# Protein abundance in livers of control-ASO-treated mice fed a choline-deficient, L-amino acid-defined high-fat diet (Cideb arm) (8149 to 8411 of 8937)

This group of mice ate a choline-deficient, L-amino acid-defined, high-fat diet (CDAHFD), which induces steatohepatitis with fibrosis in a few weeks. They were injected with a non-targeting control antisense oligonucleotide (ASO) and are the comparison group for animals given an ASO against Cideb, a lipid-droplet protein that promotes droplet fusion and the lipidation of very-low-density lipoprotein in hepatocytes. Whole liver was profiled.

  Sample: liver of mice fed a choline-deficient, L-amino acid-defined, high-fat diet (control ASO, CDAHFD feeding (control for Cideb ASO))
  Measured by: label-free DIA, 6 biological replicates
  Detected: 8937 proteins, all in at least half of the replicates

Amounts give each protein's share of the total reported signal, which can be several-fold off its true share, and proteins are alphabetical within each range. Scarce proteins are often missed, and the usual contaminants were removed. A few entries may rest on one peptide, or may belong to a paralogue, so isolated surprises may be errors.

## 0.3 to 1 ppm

| gene | protein |
| --- | --- |
| Abcc10 | ATP-binding cassette sub-family C member 10 |
| Abcg1 | ATP-binding cassette sub-family G member 1 |
| Abhd17c | Alpha/beta hydrolase domain-containing protein 17C |
| Abtb1 | Ankyrin repeat and BTB/POZ domain-containing protein 1 |
| Acvr2a/Acvr2b | Activin receptor type-2A |
| Adcy4 | Adenylate cyclase type 4 |
| Adgre4 | Adhesion G protein-coupled receptor E4 |
| Agap1 | Arf-GAP with GTPase, ANK repeat and PH domain-containing protein 1 |
| Agtpbp1 | Cytosolic carboxypeptidase 1 |
| Aim2 | Interferon-inducible protein AIM2 |
| Aldh1a2/Aldh1a3 | Retinal dehydrogenase 2 |
| Amotl2 | Angiomotin-like protein 2 |
| Anapc16 | Anaphase-promoting complex subunit 16 |
| Angptl2 | Angiopoietin-related protein 2 |
| Anln | Anillin |
| Ap5s1 | AP-5 complex subunit sigma-1 |
| Aptx | Aprataxin |
| Arhgap15 | Rho GTPase-activating protein 15 |
| Arhgef19 | Rho guanine nucleotide exchange factor 19 |
| Arl4d | ADP-ribosylation factor-like protein 4D |
| Arrdc1 | Arrestin domain-containing protein 1 |
| Asap3 | Arf-GAP with SH3 domain, ANK repeat and PH domain-containing protein 3 |
| Asxl2 | Putative Polycomb group protein ASXL2 |
| Atg10 | Ubiquitin-like-conjugating enzyme ATG10 |
| Atg4a | Cysteine protease ATG4A |
| Atp11a | Phospholipid-transporting ATPase IH |
| Baz2b | Bromodomain adjacent to zinc finger domain protein 2B |
| Bcl2 | Apoptosis regulator Bcl-2 |
| Bcl3 | B-cell lymphoma 3 protein homolog |
| Bltp1 | Bridge-like lipid transfer protein family member 1 |
| Camk1d | Calcium/calmodulin-dependent protein kinase type 1D |
| Casd1 | N-acetylneuraminate (7)9-O-acetyltransferase |
| Cbx8 | Chromobox protein homolog 8 |
| Ccdc80 | Coiled-coil domain-containing protein 80 |
| Ccl25 | C-C motif chemokine 25 |
| Ccl6 | C-C motif chemokine 6 |
| Ccnd3 | G1/S-specific cyclin-D3 |
| Cd300ld3 | CMRF35-like molecule 3 |
| Cd40 | Tumor necrosis factor receptor superfamily member 5 |
| Cdh3 | Cadherin-3 |
| Cdk20 | Cyclin-dependent kinase 20 |
| Cdk5rap2 | CDK5 regulatory subunit-associated protein 2 |
| Cdyl | Chromodomain Y-like protein |
| Cela3b | Chymotrypsin-like elastase family member 3B |
| Cep128 | Centrosomal protein of 128 kDa |
| Cep135 | Centrosomal protein of 135 kDa |
| Cers6 | Ceramide synthase 6 |
| Cfap298 | Cilia- and flagella-associated protein 298 |
| Chd7 | Chromodomain-helicase-DNA-binding protein 7 |
| Chrd | Chordin |
| Ciz1 | CDKN1A interacting zinc finger protein 1 |
| Cks1b | Cyclin-dependent kinases regulatory subunit 1 |
| Cmklr1 | Chemerin-like receptor 1 |
| Cnot6 | CCR4-NOT transcription complex subunit 6 |
| Col5a1 | Collagen alpha-1(V) chain |
| Col5a2 | Collagen alpha-2(V) chain |
| Coq2 | 4-hydroxybenzoate polyprenyltransferase, mitochondrial |
| Cox4i2 | Cytochrome c oxidase subunit 4 isoform 2, mitochondrial |
| Crocc | Rootletin |
| Ctla2a | Protein CTLA-2-alpha |
| Ctrl | Chymopasin |
| Cxxc5 | CXXC-type zinc finger protein 5 |
| Cyp2c55 | Cytochrome P450 2C55 |
| Cyp4a32 | Cytochrome P450, family 4, subfamily a, polypeptide 32 |
| Dclk1 | Serine/threonine-protein kinase DCLK1 |
| Ddo | D-aspartate oxidase |
| Defa23 | Alpha-defensin 23 |
| Dgcr2 | Integral membrane protein DGCR2/IDD |
| Dlg5 | Disks large homolog 5 |
| Dolpp1 | Dolichyldiphosphatase 1 |
| Egfl7 | Epidermal growth factor-like protein 7 |
| Emb | Embigin |
| Eola1 | Protein EOLA1 |
| Epc1 | Enhancer of polycomb homolog 1 |
| Erg | Transcriptional regulator ERG |
| Ezh1 | Histone-lysine N-methyltransferase EZH1 |
| Fam118b | Protein FAM118B |
| Fam124a | Family with sequence similarity 124, member A |
| Fam171a1 | Family with sequence similarity 171, member A1 |
| Fastkd1 | FAST kinase domain-containing protein 1, mitochondrial |
| Fastkd3 | FAST kinase domain-containing protein 3, mitochondrial |
| Fbh1 | F-box DNA helicase 1 |
| Fbxo28 | F-box only protein 28 |
| Fbxw2 | F-box/WD repeat-containing protein 2 |
| Foxj3 | Forkhead box protein J3 |
| Gab2 | GRB2-associated-binding protein 2 |
| Gan | Gigaxonin |
| Gatad1 | GATA zinc finger domain-containing protein 1 |
| Gfod1 | Glucose-fructose oxidoreductase domain-containing protein 1 |
| Gins3 | DNA replication complex GINS protein PSF3 |
| Gins4 | DNA replication complex GINS protein SLD5 |
| Glcci1 | Glucocorticoid-induced transcript 1 protein |
| Glt28d2 | N-acetylglucosaminyldiphosphodolichol N-acetylglucosaminyltransferase |
| Gm11437 | Uncharacterized protein C17orf78 homolog |
| Gpatch4 | G patch domain-containing protein 4 |
| Gse1 | Genetic suppressor element 1 |
| Gulp1 | PTB domain-containing engulfment adapter protein 1 |
| Harbi1 | Putative nuclease HARBI1 |
| Hdac5 | Histone deacetylase 5 |
| Hdac8 | Histone deacetylase 8 |
| Hells | Lymphocyte-specific helicase |
| Heph | Hephaestin |
| Hmces | Abasic site processing protein HMCES |
| Hmgn2 | Non-histone chromosomal protein HMG-17 |
| Ift27 | Intraflagellar transport protein 27 homolog |
| Ighv1-61 | Ig heavy chain V region 3 |
| Igkv4-63 | Immunoglobulin kappa variable 4-63 |
| Il17ra | Interleukin-17 receptor A |
| Il3ra | Interleukin-3 receptor subunit alpha |
| Ing1 | Inhibitor of growth protein 1 |
| Insig2 | Insulin-induced gene 2 protein |
| Iqgap3 | IQ motif containing GTPase activating protein 3 |
| Irak3 | Interleukin-1 receptor-associated kinase 3 |
| Itgb4 | Integrin beta-4 |
| Itpripl1 | Inositol 1,4,5-trisphosphate receptor-interacting protein-like 1 |
| Kctd6 | BTB/POZ domain-containing protein KCTD6 |
| Kctd9 | BTB/POZ domain-containing protein KCTD9 |
| Kdm5b | Lysine-specific demethylase 5B |
| Kel | Kell blood group glycoprotein homolog |
| Kics2 | KICSTOR subunit 2 |
| Kif4 | Chromosome-associated kinesin KIF4 |
| Klhdc2 | Kelch domain-containing protein 2 |
| Klhl11 | Kelch-like protein 11 |
| Klhl36 | Kelch-like protein 36 |
| Klhl7 | Kelch-like protein 7 |
| Kmt2b | Histone-lysine N-methyltransferase 2B |
| Krcc1 | Lysine-rich coiled-coil protein 1 |
| Lrig1 | Leucine-rich repeats and immunoglobulin-like domains protein 1 |
| Ltbr | Tumor necrosis factor receptor superfamily member 3 |
| Lyrm1 | LYR motif-containing protein 1 |
| Lyrm9 | LYR motif-containing protein 9 |
| Man1c1 | alpha-1,2-Mannosidase |
| Map1a | Microtubule-associated protein 1A |
| Map3k1 | Mitogen-activated protein kinase kinase kinase 1 |
| Map3k6 | Mitogen-activated protein kinase kinase kinase 6 |
| Mapk7 | Mitogen-activated protein kinase 7 |
| Mapk8ip3 | C-Jun-amino-terminal kinase-interacting protein 3 |
| Mcoln1 | Mucolipin-1 |
| Med21 | Mediator of RNA polymerase II transcription subunit 21 |
| Med28 | Mediator of RNA polymerase II transcription subunit 28 |
| Mettl4 | N(6)-adenine-specific methyltransferase METTL4 |
| Mfap2 | Microfibrillar-associated protein 2 |
| Mfsd12 | Major facilitator superfamily domain-containing protein 12 |
| Mid1 | E3 ubiquitin-protein ligase Midline-1 |
| Mier3 | Mesoderm induction early response protein 3 |
| Mllt10 | Protein AF-10 |
| Mob3c | MOB kinase activator 3C |
| Mospd3 | Motile sperm domain-containing protein 3 |
| Msantd2 | Myb/SANT-like DNA-binding domain-containing protein 2 |
| Mzt2 | Mitotic-spindle organizing protein 2 |
| Naa60 | N-alpha-acetyltransferase 60 |
| Nacc2 | Nucleus accumbens-associated protein 2 |
| Ncapg2 | Condensin-2 complex subunit G2 |
| Nfatc3 | Nuclear factor of activated T-cells, cytoplasmic 3 |
| Nkiras1 | NF-kappa-B inhibitor-interacting Ras-like protein 1 |
| Npr3 | Atrial natriuretic peptide receptor 3 |
| Nsd1 | Histone-lysine N-methyltransferase, H3 lysine-36 specific |
| Oas2 | 2'-5'-oligoadenylate synthase 2 |
| Odf2 | Outer dense fiber protein 2 |
| Ogg1 | N-glycosylase/DNA lyase |
| Orai1 | Calcium release-activated calcium channel protein 1 |
| Pagr1a | PAXIP1-associated glutamate-rich protein 1A |
| Paqr7 | Membrane progestin receptor alpha |
| Pard3b | Partitioning defective 3 homolog B |
| Pdlim2 | PDZ and LIM domain protein 2 |
| Peli2 | E3 ubiquitin-protein ligase pellino homolog 2 |
| Per1 | Period circadian protein homolog 1 |
| Per2 | Period circadian protein homolog 2 |
| Phf1 | PHD finger protein 1 |
| Phrf1 | PHD and RING finger domain-containing protein 1 |
| Piezo1 | Piezo-type mechanosensitive ion channel component 1 |
| Plk1 | Serine/threonine-protein kinase PLK1 |
| Ppm1d | Protein phosphatase 1D |
| Ppp4r4 | Serine/threonine-protein phosphatase 4 regulatory subunit 4 |
| Proser1 | Proline and serine-rich protein 1 |
| Prr12 | Proline-rich protein 12 |
| Pstpip1 | Proline-serine-threonine phosphatase-interacting protein 1 |
| Q9D8L0 | Uncharacterized protein C11orf52 homolog |
| Rab7b | Ras-related protein Rab-7b |
| Rasa2 | Ras GTPase-activating protein 2 |
| Rassf1 | Ras association domain-containing protein 1 |
| Rassf4 | Ras association domain-containing protein 4 |
| Rassf5 | Ras association domain-containing protein 5 |
| Rb1 | Retinoblastoma-associated protein |
| Rc3h2 | Roquin-2 |
| Recql5 | ATP-dependent DNA helicase Q5 |
| Rgs16 | Regulator of G-protein signaling 16 |
| Rhbdf1 | Inactive rhomboid protein 1 |
| Rnase6 | Ribonuclease K6 |
| Rnf125 | E3 ubiquitin-protein ligase RNF125 |
| Rnf19a | E3 ubiquitin-protein ligase RNF19A |
| Robo4 | Roundabout homolog 4 |
| Rsbn1 | Lysine-specific demethylase 9 |
| Rundc1 | RUN domain-containing protein 1 |
| Rusc2 | AP-4 complex accessory subunit RUSC2 |
| Rybp | RING1 and YY1-binding protein |
| Samd4a | Protein Smaug homolog 1 |
| Sav1 | Protein salvador homolog 1 |
| Scaper | S phase cyclin A-associated protein in the ER |
| Serpine1 | Plasminogen activator inhibitor 1 |
| Setd1b | Histone-lysine N-methyltransferase SETD1B |
| Sgsm3 | Small G protein signaling modulator 3 |
| Shq1 | Protein SHQ1 homolog |
| Shroom3 | Protein Shroom3 |
| Slc22a4 | Solute carrier family 22 member 4 |
| Slc25a29 | Mitochondrial basic amino acids transporter |
| Slc26a2 | Sulfate transporter |
| Slc35c2 | Solute carrier family 35 member C2 |
| Slc43a2 | Large neutral amino acids transporter small subunit 4 |
| Smap | Small acidic protein |
| Smoc2 | SPARC-related modular calcium-binding protein 2 |
| Snx25 | Sorting nexin-25 |
| Sparcl1 | SPARC-like protein 1 |
| Spc24 | Kinetochore protein Spc24 |
| Spc25 | Kinetochore protein Spc25 |
| Spp1 | Osteopontin |
| Spsb2 | SPRY domain-containing SOCS box protein 2 |
| Stk17b | Serine/threonine-protein kinase 17B |
| Svep1 | Sushi, von Willebrand factor type A, EGF and pentraxin domain-containing protein 1 |
| Svip | Small VCP/p97-interacting protein |
| Taf8 | Transcription initiation factor TFIID subunit 8 |
| Tamalin | General receptor for phosphoinositides 1-associated scaffold protein |
| Tecpr2 | Tectonin beta-propeller repeat containing 2 |
| Tek | Angiopoietin-1 receptor |
| Them7 | Novel Thioesterase superfamily domain and Saposin A-type domain containing protein (0610012H03Rik) |
| Thsd7a | Thrombospondin type-1 domain-containing protein 7A |
| Tlr9 | Toll-like receptor 9 |
| Tmc6 | Transmembrane channel-like protein 6 |
| Tmem120b | Transmembrane protein 120B |
| Tmem268 | Transmembrane protein 268 |
| Tmtc4 | Protein O-mannosyl-transferase TMTC4 |
| Traf7 | E3 ubiquitin-protein ligase TRAF7 |
| Trak1 | Trafficking kinesin-binding protein 1 |
| Trappc2 | Trafficking protein particle complex subunit 2 |
| Trim44 | Tripartite motif-containing protein 44 |
| Trmt12 | tRNA wybutosine-synthesizing protein 2 homolog |
| Tstd2 | Thiosulfate sulfurtransferase/rhodanese-like domain-containing protein 2 |
| Tubgcp6 | Gamma-tubulin complex component 6 |
| Tulp3 | Tubby-related protein 3 |
| Ubn1 | Ubinuclein-1 |
| Uhrf1 | E3 ubiquitin-protein ligase UHRF1 |
| Ulk2 | Serine/threonine-protein kinase ULK2 |
| Unc13b | Protein unc-13 homolog B |
| Unkl | Putative E3 ubiquitin-protein ligase UNKL |
| Usp1 | Ubiquitin carboxyl-terminal hydrolase 1 |
| Usp36 | Ubiquitin carboxyl-terminal hydrolase 36 |
| Wdr76 | WD repeat-containing protein 76 |
| Xpa | DNA repair protein complementing XP-A cells homolog |
| Zbtb43 | Zinc finger and BTB domain-containing protein 43 |
| Zdhhc3 | Palmitoyltransferase ZDHHC3 |
| Zeb1 | Zinc finger E-box-binding homeobox 1 |
| Zfp36 | mRNA decay activator protein ZFP36 |
| Zfp62 | Zinc finger protein 62 |
| Zfp644 | Zinc finger protein 644 |
| Zfp7 | Zinc finger protein 7 |
| Zfp707 | Zinc finger protein 707 |
| Znf277 | Zinc finger protein 277 |
| Znf574 | Zinc finger protein 574 |
| Znf672 | Zinc finger protein 672 |
| Znf740 | Zinc finger protein 740 |
| Znf768 | Zinc finger protein 768 |
| Znhit6 | Box C/D snoRNA protein 1 |
| Zxdc | Zinc finger protein ZXDC |